Title: Mus musculus Hcls1 – Hematopoietic lineage cell-specific protein [P49710]

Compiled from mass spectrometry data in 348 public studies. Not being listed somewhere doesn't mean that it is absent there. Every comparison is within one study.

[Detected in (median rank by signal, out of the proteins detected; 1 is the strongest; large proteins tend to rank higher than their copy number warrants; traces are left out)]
* induced regulatory T cells | rank 62 of 3800 (1 study)
* mast cells | rank 92 of 6600 (1 study)
* peritoneal exudate cells | rank 100 of 4700 (1 study)
* bone marrow inflammatory monocytes | rank 130 of 6700 (1 study)
* activated splenocytes | rank 110 of 5000 (1 study)
* lineage-negative bone marrow cells | rank 100 of 4000 (1 study)
* spleen B cells | rank 140 of 5900 (2 studies, 130 to 150)
* kidney abscess (Mus musculus with Staphylococcus aureus) | rank 90 of 2100 (1 study)
* bone marrow neutrophils | rank 130 of 4000 (3 studies, 80 to 290)
* γδT17 cells | rank 170 of 6100 (1 study)
* blood myeloid cells | rank 170 of 6000 (1 study)
* dorsal root ganglion macrophages | rank 98 of 1900 (1 study)
* natural killer cells | rank 160 of 4600 (2 studies, 80 to 240)
* pelvis | rank 180 of 6100 (1 study)
* spinal cord macrophages | rank 220 of 8400 (1 study)
* B cells | rank 190 of 6000 (3 studies, 120 to 440)
* forearm bone | rank 200 of 6400 (1 study)
* lung neutrophils | rank 170 of 4000 (2 studies, 150 to 180)
* cultured microglia | rank 230 of 7000 (1 study)
* MutuDC cells | rank 230 of 6400 (1 study)
* activated B cells | rank 270 of 7800 (2 studies, 230 to 300)
* blood basophils | rank 190 of 3700 (1 study)
* naive CD8+ T cells | rank 220 of 4700 (2 studies, 170 to 270)
* marginal zone B cells | rank 230 of 4900 (1 study)
* splenic marginal zone B cells | rank 230 of 4900 (1 study)
* alveolar macrophages | rank 210 of 4000 (1 study)
* microglia | rank 260 of 5600 (10 studies, middle half 220 to 340)
* bone marrow-derived macrophages (Mus musculus with Mycobacterium avium) | rank 160 of 2100 (1 study)
* AML cells | rank 270 of 5600 (1 study)
* cytotoxic T cells | rank 300 of 6600 (5 studies, 260 to 360)
* bone marrow-derived macrophages | rank 230 of 3600 (13 studies, middle half 190 to 330)
* bone marrow monocytes | rank 250 of 4100 (1 study)
* immortalized bone marrow-derived macrophages | rank 260 of 4400 (5 studies, 120 to 630)
* abscess interface (Mus musculus with Staphylococcus aureus) | rank 180 of 2200 (1 study)
* T cells | rank 280 of 5100 (4 studies, 180 to 690)
* Hoxb8-derived macrophages | rank 280 of 5100 (2 studies, 260 to 300)
* spleen T cells | rank 230 of 3300 (1 study)
* CD4+ T cells | rank 310 of 6100 (9 studies, middle half 250 to 360)
* monocytic MDSCs | rank 180 of 1900 (1 study)
* spleen | rank 330 of 6100 (13 studies, middle half 160 to 370)
* RAW264.7 cells (Mus musculus with Streptococcus suis) | rank 240 of 2800 (1 study)
* macrophages | rank 340 of 5500 (2 studies, 250 to 420)
* pre-B cells | rank 250 of 3000 (2 studies, 78 to 420)
* BMA3.1A7 cells | rank 340 of 5500 (1 study)
* peritoneal macrophages | rank 380 of 6800 (1 study)
* CD8+ T cells | rank 390 of 6500 (15 studies, middle half 270 to 470)
* IMG microglial cells | rank 430 of 7700 (2 studies, 300 to 570)
* thymus | rank 440 of 7800 (3 studies, 240 to 580)
* osteoclasts | rank 290 of 3400 (1 study)
* naive CD4+ T cells | rank 300 of 3500 (4 studies, 130 to 490)
* lymph node T cells | rank 430 of 7000 (1 study)
* splenic red pulp macrophages | rank 430 of 6400 (1 study)
* calvaria | rank 380 of 4600 (1 study)
* Th17 cells | rank 390 of 4600 (2 studies, 320 to 470)
* bone marrow pro/pre-B cells | rank 380 of 4200 (1 study)
* femur | rank 380 of 3700 (2 studies, 130 to 630)
* leukemia stem cells | rank 500 of 6100 (2 studies, 150 to 840)
* RAW264.7 cells | rank 400 of 3800 (6 studies, 150 to 710)
* cecal submucosal edema | rank 300 of 2100 (1 study)
* immortalized macrophages | rank 390 of 3400 (2 studies, 30 to 740)
* Hoxb8-derived neutrophils | rank 420 of 3900 (1 study)
* Th2 cells | rank 580 of 7200 (2 studies, 230 to 920)
* splenic CD4+ T cells | rank 280 of 1700 (1 study)
* hematopoietic stem cells | rank 290 of 1500 (3 studies, 200 to 990)
* myeloid-derived suppressor cells | rank 140 of 340 (1 study)
* Ba/F3 cells | rank 570 of 4900 (3 studies, 470 to 960)
* blood progenitor cells | rank 750 of 8300 (1 study)
* bone marrow myeloid cells | rank 150 of 300 (1 study)
* BV-2 cells | rank 680 of 6000 (5 studies, 430 to 1300)
* T-cell blasts | rank 580 of 4100 (1 study)
* J774A.1 cells | rank 700 of 5900 (1 study)
* bone marrow-derived dendritic cells | rank 500 of 2900 (2 studies, 280 to 720)
* bEnd.3 cells | rank 680 of 5300 (2 studies, 460 to 900)
* synovial fluid | rank 420 of 2000 (1 study)
* gonadal white adipocytes | rank 860 of 7600 (1 study)
* liver sinusoidal endothelial cells | rank 790 of 6500 (1 study)
* preMegE bone marrow progenitors | rank 700 of 4200 (1 study)
* preosteoclasts | rank 810 of 5600 (1 study)
* lung tumor | rank 830 of 5500 (1 study)
* dendritic cells | rank 280 of 560 (1 study)
* hematopoietic progenitor cells | rank 970 of 6600 (1 study)
* liver-recruited macrophages | rank 820 of 4600 (1 study)
* cardiac endothelial cells | rank 570 of 2100 (1 study)
* peritoneal mast cells | rank 860 of 4700 (1 study)
* bone marrow | rank 660 of 2600 (5 studies, 200 to 1200)
* activated CD4+ T cells | rank 890 of 4600 (2 studies, 810 to 970)
* preCFU-E bone marrow progenitors | rank 900 of 4400 (1 study)
* subcutaneous white adipose tissue | rank 1100 of 6100 (3 studies, 960 to 2100)
* cortical GFP-negative cells | rank 980 of 3900 (2 studies, 600 to 1400)
* Hoxb8 progenitor cells | rank 1100 of 4800 (1 study)
* LSK hematopoietic stem and progenitor cells | rank 620 of 1500 (1 study)
* inhibitory forebrain neurons | rank 990 of 3800 (1 study)
* activated T cells | rank 770 of 2300 (1 study)
* Hoxb8-FL cells | rank 840 of 2600 (1 study)
* neuroblastoma tumor | rank 1500 of 8200 (2 studies, 1200 to 1900)
* urine | rank 820 of 2000 (1 study)
* lung | rank 1400 of 6000 (16 studies, middle half 1100 to 2100)
* N9 microglia | rank 1500 of 6300 (1 study)
* visceral adipose tissue | rank 1500 of 6300 (2 studies, 820 to 2200)
* epididymal white adipose tissue | rank 1300 of 4800 (5 studies, 710 to 2400)
* bone marrow-derived dendritic cells (Mus musculus with Murine coronavirus) | rank 990 of 2600 (1 study)
* intestine | rank 1800 of 7600 (3 studies, 1200 to 2100)
* paw skin | rank 1900 of 6900 (2 studies, 1000 to 2700)
* aortic arch | rank 920 of 1700 (1 study)
* pancreatic islets | rank 1400 of 4100 (2 studies, 1100 to 1800)
* colon | rank 2000 of 7500 (5 studies, 1900 to 2600)
* subcutaneous adipose tissue | rank 2000 of 6200 (2 studies, 1000 to 2900)
* kidney cortex | rank 1100 of 1800 (1 study)
* ileum | rank 2000 of 6100 (1 study)
* diaphragm | rank 2100 of 6100 (1 study)
* sublingual gland | rank 1700 of 3900 (1 study)
* reticulocytes | rank 1500 of 2700 (1 study)
* colon (Mus musculus with Citrobacter rodentium) | rank 2000 of 4700 (1 study)
* glomerulus | rank 2300 of 6100 (3 studies, 2200 to 2900)
* forebrain | rank 2600 of 7600 (1 study)
* fetal liver HSPCs | rank 1900 of 3800 (1 study)
* cecum | rank 2000 of 4200 (1 study)
* skeletal muscle | rank 2800 of 7500 (2 studies, 2500 to 3000)
* gonadal adipose tissue | rank 2600 of 6400 (1 study)
* aorta | rank 2300 of 4600 (2 studies, 2000 to 2700)
* adipose tissue | rank 2800 of 6500 (1 study)
* liver | rank 2600 of 5700 (49 studies, middle half 2000 to 3000)
* small intestine | rank 2800 of 6000 (2 studies, 2200 to 3300)
* muscle | rank 2100 of 3500 (1 study)
* heart left ventricle | rank 2100 of 3500 (2 studies, 1900 to 2300)
* saliva | rank 1900 of 2700 (1 study)
* glomeruli | rank 3600 of 9700 (1 study)
* kidney glomerulus | rank 3500 of 8800 (1 study)
* right ventricle | rank 2700 of 5100 (1 study)
* hepatocytes | rank 2700 of 5300 (2 studies, 1100 to 4400)
* brain endothelial cells | rank 2700 of 4900 (2 studies, 2500 to 2900)
* jejunum | rank 3400 of 7600 (2 studies, 3300 to 3500)
* liver endothelial cells | rank 2500 of 4100 (1 study)
* heart | rank 2700 of 4800 (13 studies, middle half 1800 to 3200)
* right atrium | rank 3000 of 5500 (1 study)
* brown adipose tissue | rank 3200 of 6000 (3 studies, 2100 to 3200)
* sciatic nerve | rank 3500 of 7000 (3 studies, 1800 to 3500)
* proximal colon | rank 3200 of 5900 (1 study)
* prefrontal cortex | rank 3300 of 6300 (2 studies, 2900 to 3700)
* cerebral cortex | rank 3700 of 7700 (2 studies, 2000 to 5300)
* midbrain | rank 3000 of 5100 (1 study)
* submandibular gland | rank 2600 of 3900 (1 study)
* hippocampus | rank 2900 of 4900 (5 studies, 2700 to 3800)
* distal colon | rank 3300 of 6000 (1 study)
* left atrium | rank 3100 of 5500 (1 study)
* left ventricle | rank 3100 of 5100 (2 studies, 2500 to 3700)
* colon epithelial cells | rank 3800 of 7300 (2 studies, 2800 to 4700)
* spinal cord | rank 3700 of 6900 (1 study)
* kidney | rank 3400 of 5800 (8 studies, middle half 3000 to 3500)
* ovary | rank 3700 of 6900 (2 studies, 2800 to 4700)
* skin | rank 3400 of 5500 (2 studies, 1500 to 5200)
* striatum | rank 3800 of 6500 (3 studies, 3000 to 5600)
* hypothalamus | rank 3700 of 6000 (1 study)
* large intestine | rank 4100 of 7300 (1 study)
* cortex | rank 4000 of 6700 (1 study)
* stomach | rank 4300 of 7700 (3 studies, 4300 to 4400)
* mammary xenograft tumor (Homo sapiens with Mus musculus) | rank 4500 of 8100 (1 study)
* cortical astrocytes | rank 4200 of 6500 (1 study)
* brain | rank 4400 of 6900 (6 studies, 1000 to 4700)
* pancreas | rank 4500 of 7400 (2 studies, 4400 to 4700)
* dorsal root ganglion | rank 5000 of 8800 (2 studies, 4000 to 6000)
* spermatogonia | rank 4900 of 7300 (1 study)
* thoracic aorta | rank 5100 of 7900 (1 study)
* fibroblasts | rank 5300 of 7900 (1 study)
* retina | rank 5300 of 7700 (1 study)

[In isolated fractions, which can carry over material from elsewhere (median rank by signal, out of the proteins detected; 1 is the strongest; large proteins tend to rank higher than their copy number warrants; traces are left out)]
* T-cell blasts, T-cell immunological synaptosomes | rank 77 of 3300 (1 study)
* bone marrow neutrophils, neutrophil extracellular traps | rank 130 of 4600 (1 study)
* macrophages, ribosomes | rank 77 of 1400 (1 study)
* bone marrow, cytoplasm | rank 190 of 7300 (1 study)
* bone marrow neutrophils, neutrophil extracellular traps (Mus musculus with SFTS virus) | rank 170 of 4200 (1 study)
* bone marrow-derived macrophages, phagosomes | rank 140 of 2100 (1 study)
* T-cell blasts, exosomes | rank 250 of 3100 (1 study)
* bone marrow-derived macrophages, culture medium | rank 170 of 1200 (1 study)
* cytotoxic T cells, culture medium | rank 160 of 1000 (1 study)
* cytotoxic T cells, extracellular vesicles | rank 210 of 1500 (1 study)
* RAW264.7 cells, extracellular vesicles | rank 190 of 930 (1 study)
* bone marrow-derived dendritic cells, phagosomes | rank 310 of 2300 (1 study)
* induced regulatory T cells, cell surface | rank 370 of 2400 (1 study)
* gonadal white adipocytes, culture medium | rank 650 of 6900 (1 study)
* liver, extracellular matrix | rank 530 of 2800 (1 study)
* bone marrow, membranes | rank 980 of 8500 (1 study)
* MH-S cells, extracellular vesicles | rank 720 of 4300 (1 study)
* liver, mitochondria | rank 540 of 2000 (1 study)
* brain microvessels, microvascular fragments | rank 1200 of 9100 (1 study)
* J774 macrophages, light membranes | rank 780 of 3100 (1 study)
* small intestinal epithelial cells, cytosol | rank 1200 of 4900 (1 study)
* lung, nuclear extract | rank 2000 of 7400 (1 study)

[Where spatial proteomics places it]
* cytosol (UniProt gives mitochondrion) | RAW264.7 cells
* cytoplasm (UniProt gives mitochondrion) | liver

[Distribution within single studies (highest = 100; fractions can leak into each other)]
* spleen 100, thymus 90, lung 39
* cultured microglia 100, microglia 86, BV-2 cells 20
* spleen 100, bone marrow 92, subcutaneous white adipose tissue 58, small intestine 44, down to brain 12
* paw skin 100, sciatic nerve 19, dorsal root ganglion 15, dorsal spinal cord 4

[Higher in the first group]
* mTOR inhibitor (5 days) vs normal E4.5 [single pre-implantation mouse embryos]: 1.7× (n=4)
* Compound 27 Elovl1 inhibitor (5 days) vs vehicle [cytoplasmic fraction of bone marrow cells from INR leukemic mice co-cultured with bone marrow endothelial cells]: 1.8× (n=3)
* LPS (48 h) vs untreated, wild type [bone marrow-derived macrophages from mice]: 2× (n=3)
* high-fat diet vs normal chow diet [interscapular brown adipose tissue of mice]: 1.8× (n=4)
* Emc3 knockout vs floxed control [brown adipose tissue of mice]: 4.3× (n=3)
* lysolecithin lesion at 7 dpi vs no injection [corpus callosum of mice]: 8.8× (n=4)
* lysolecithin lesion at 14 dpi vs no injection [corpus callosum of mice]: 12× (n=5)
* treated vs untreated [distal colon of mice]: 2.3× (n=8)
* 8 weeks high-fat diet vs 8 weeks regular chow [epididymal visceral white adipose tissue of mice]: 19× (n=5)
* 4 weeks high-fat diet then 4 weeks chow vs 8 weeks regular chow [epididymal visceral white adipose tissue of mice]: 12× (n=5)
* heterozygous Chchd10 mutant knock-in vs wild type [heart tissue of mice]: 1.6× (n=4)
* day 4 neutrophils vs day 0 progenitors, control cells [neutrophils differentiated from mouse Hoxb8 cells for 4 days vs mouse Hoxb8 cell-derived progenitors, before differentiation]: 3.6× (n=3)
* LPS (24 h) vs untreated, in wild type cells [immortalized adult-derived mouse microglial (IMG) cells]: 2.4× (n=3)
* LPS (24 h) vs untreated, in Kdm5b knockout cells [immortalized adult-derived mouse microglial (IMG) cells]: 2.2× (n=3)
* Pam3CSK4 (100 ng/mL, 6 h) vs untreated [immortalized bone-marrow-derived macrophages from mice]: 1.5× (n=3)
* extracellular Kdo2-lipid A (1 ng/mL, 24 h) vs untreated [immortalized bone-marrow-derived macrophages from mice]: 1.7× (n=3)
* transfected Kdo2-lipid A (1 ng/mL, 24 h) vs untreated [immortalized bone-marrow-derived macrophages from mice]: 1.5× (n=3)
* Pam3CSK4 priming then transfected Kdo2-lipid A vs untreated [immortalized bone-marrow-derived macrophages from mice]: 2× (n=3)
* Pam3CSK4 priming then transfected lipid IVa vs untreated [immortalized bone-marrow-derived macrophages from mice]: 1.5× (n=3)
* LPS (24 h) vs untreated [immortalized mouse macrophages (wild type)]: 1.7× (n=3)
* LPS (24 h) vs untreated, in MARCKS knockout cells [immortalized mouse macrophages with CRISPR MARCKS knockout]: 1.6× (n=3)
* liver-specific Uox knockout vs control [kidney of mice with hepatocyte-specific Uox deletion and control mice]: 3.5× (n=6)
* CDAHFD vs regular chow [liver of mice]: 2.3× (n=6)
* CCl4 vs olive oil control [liver of male C57BL/6 mice]: 1.5× (n=3)
* hepatocyte Tsc1 knockout with RagA GTP vs wild type [livers of adult female mice after 24 h fasting]: 1.8× (n=4)
* advanced NASH (fibrotic) vs normal [liver of mice]: 3.1× (n=8)
* high-fat diet vs regular chow diet, 6 months [liver of Ldlr-deficient mice]: 5.9× (n=6)
* hepatocyte-specific Atg7 knockout vs control [cytoplasmic fraction of livers from 3-month-old C57BL/6 mice]: 7.2×
* fast food-mimicking diet vs low-fat diet, both at 22 °C for 16 weeks [liver of adult male mice]: 1.6× (n=6)
* fast food-mimicking diet vs low-fat diet, both at 22 °C for 24 weeks [liver of adult male mice]: 2.6× (n=6)
* LPS vs saline control [lung of adult male C57BL/6 mice]: 2.9× (n=3)
* LPS plus insulin vs saline control [lung of adult male C57BL/6 mice]: 1.8× (n=3)
* cerulein-induced acute pancreatitis vs sham [pancreas of mice]: 3.3× (n=6)
* treated vs untreated [proximal colon of mice]: 2.1× (n=8)
* repeated LPS stimulation (LPS-tolerant) vs untreated [serum-free culture medium (secretome) of mouse RAW264.7 macrophages]: 1.8× (n=4)
* LPS vs untreated, in ROSA control knockout cells [RAW264.7-Dox-Cas9 mouse macrophage cells with Cas9 induced by doxycycline]: 1.5× (n=3)
* Pkp2 conditional knockout vs control [right ventricle of mice]: 2.5× (n=5)
* high-fat diet, L-NAME and chronic hypoxia vs standard chow diet [right ventricle of adult mice]: 1.9× (n=4)
* chronic hypoxia vs standard chow diet (normoxia) [right ventricle of adult mice]: 2.6× (n=4)
* spared nerve injury vs sham surgery, 14 days after [sciatic nerve of 4-week-old male mice]: 2.1× (n=6)
* imiquimod with vehicle gel vs vehicle gel only [back skin of adult mice]: 3.5× (n=6)
* 4 weeks vs 1 week of age [spleen of C57BL/6J mice]: 3× (n=10)
* human aromatase overexpression (AROM+) vs wild type [testis of 11-month-old male mice]: quantified only in AROM+ (n=3)
* NHWD870 (4 mg/kg, 3 weeks) vs untreated [testis of six-week-old male C57 mice]: 1.3× (n=3)
* high-fat diet vs control diet [visceral white adipose tissue of adult male C57BL/6 mice]: 1.9× (n=6)

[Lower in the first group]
* LPS + IL-4 stimulation vs naive [primary B cells from mouse lymph nodes, activated in culture]: 1.6× (n=3)
* activated vs naive [primary B cells from mouse lymph nodes]: 1.6× (n=3)
* TLR9 ligand added vs none, in wild-type B cells stimulated with anti-IgM and anti-CD40 [splenic CD23+ B cells from mice, purified and stimulated in vitro]: 1.4× (n=4)
* anti-IgM + anti-CD40 (40 h) vs naive [B cells purified from lymph nodes of adult C57BL/6 mice]: 1.8× (n=3)
* anti-IgM + anti-CD40 + IL-4 (40 h) vs naive [B cells purified from lymph nodes of adult C57BL/6 mice]: 2.4× (n=3)
* anti-IgM + IL-4 (40 h) vs naive [B cells purified from lymph nodes of adult C57BL/6 mice]: 2× (n=3)
* L-carnitine vs none, both under mTOR inhibitor for 2 days [single pre-implantation mouse embryos]: 2.2× (n=5)
* CD3/CD28 activation for 24 h vs non-stimulated, empty vector [primary CD4+ T cells from mice transduced with an empty vector]: 1.9× (n=4)
* CD3/CD28 activation for 48 h vs non-stimulated, empty vector [primary CD4+ T cells from mice transduced with an empty vector]: 1.8× (n=4)
* CD3/CD28 stimulation for 48 h vs not stimulated, Foxk1 knockout [CD8+ T cells from wild-type mice]: 1.8× (n=4)
* oxaliplatin (25 uM, 48 h) vs vehicle [cultured dorsal root ganglion explants of adult wild-type mice]: 1.9× (n=4)
* extracellular lipid IVa vs extracellular Kdo2-lipid A (1 ng/mL, 24 h) [immortalized bone-marrow-derived macrophages from mice]: 1.6× (n=3)
* Slc6a6 (TauT) knockout vs wild type [Lin-negative leukemia stem cells sorted from spleens of leukemic mice]: 1.6× (n=5)
* 4 weeks vs 1 week of age [liver of C57BL/6J mice]: 2.1× (n=10)
* 24 h 2D culture of primary hepatocytes vs whole liver [primary hepatocytes isolated from liver of adult male C57BL/6NTac mice and 2D-cultured vs liver of adult male C57BL/6NTac mice]: quantified only in Liver (n=8)
* DMXAA (4 h) vs DMSO [serum-free conditioned medium of mouse RAW264.7 macrophage cells]: 2.3× (n=3)
* zileuton vs vehicle gel, both with imiquimod [back skin of adult mice]: 1.6× (n=6)
* cligosiban vs vehicle gel, both with imiquimod [back skin of adult mice]: 1.5× (n=6)
* cold (5 °C) vs thermoneutral (30 °C), 3 weeks [subcutaneous white adipose tissue of male C57BL/6J mice]: 1.5× (n=5)

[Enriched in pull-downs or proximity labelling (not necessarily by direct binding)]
* astrocyte TurboID pull-down vs tdTomato control pull-down, both PBS-injected [streptavidin pull-downs of biotinylated proteins from cortex of adult mice with astrocyte-specific AAV expression]: 3.1× (n=3)
* HRP-coated E. coli phagosome labeling vs unlabeled E. coli control [phagosome lumen proximity-labeling pull-downs from immortalized mouse bone marrow-derived macrophages]: quantified only in HRP E. coli (n=3)
* biotin added vs no biotin, after yeast cell uptake [streptavidin pull-downs from mouse MuTuDC dendritic cells expressing TurboID-IRAP]: 3.4× (n=4)

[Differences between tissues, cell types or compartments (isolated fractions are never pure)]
* abscess interface vs cortex, 10 days post infection [Mus musculus]: 38× higher (n=2)
* FnBPA5-positive vs FnBPA5-negative regions [Salmonella-infected cecal mucosa of adult C57BL/6 mice, laser-capture microdissected, day 3 after infection]: 3.8× higher (n=4)
* GFP-positive interneurons vs GFP-negative cells, both sham [Mus musculus]: quantified only in GFP- sham (n=6)
* cTECs vs mTECs [Mus musculus]: 1.8× higher (n=3)
* dorsal spinal cord vs dorsal root ganglia [Mus musculus]: 4.1× lower (n=6)
* abscess vs cortex, 4 days post infection [Mus musculus]: 39× higher (n=3)
* abscess vs cortex, 10 days post infection [Mus musculus]: 25× higher (n=2)
* left atrium vs left ventricle [heart tissue of mice]: 1.7× lower (n=3)
* liver vs brain [Mus musculus]: 2× higher (n=2)
* liver vs brain [Mus musculus]: 1.7× higher (n=2)
* lung vs kidney [Mus musculus]: quantified only in lung (n=3)
* lung vs liver, ZT7 [Mus musculus nuclear extract]: 3.1× higher (n=3)
* sorted mast cells vs total peritoneal exudate cells [Mus musculus]: 3.9× lower (n=6)
* TIS vs parental cell lysate [Mus musculus T-cell blasts]: 17× higher (n=3)
* exosomes vs parental cell lysate [Mus musculus T-cell blasts]: 6.1× higher (n=3)

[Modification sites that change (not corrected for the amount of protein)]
* S112 phosphorylation (P49710): JAK2 V617F vs wild-type JAK2, both untreated [mouse Ba/F3 pro-B cells expressing JAK2]: 3.6× lower (n=4)
* S333 phosphorylation (P49710): EPO vs untreated, wild-type JAK2 [mouse Ba/F3 pro-B cells expressing JAK2]: 1.8× lower (n=4)
* S333 phosphorylation (P49710): ruxolitinib and EPO vs EPO alone, wild-type JAK2 [mouse Ba/F3 pro-B cells expressing JAK2]: 2.2× higher (n=4)
* S333 phosphorylation (P49710): quizartinib (24 h) vs untreated [mouse Ba/F3 cells expressing FLT3-ITD with the insertion in the juxtamembrane domain]: 1.9× higher (n=4)